NCU09513 (GTP-binding protein 1) in Neurospora crassa

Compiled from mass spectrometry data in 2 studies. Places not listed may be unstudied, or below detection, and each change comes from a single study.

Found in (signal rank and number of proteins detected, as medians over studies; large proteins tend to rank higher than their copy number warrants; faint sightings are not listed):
* mycelium | #1700 of 3600 (1 study)
* conidia | #2000 of 3600 (1 study)
* cultured cells | #2100 of 3600 (1 study)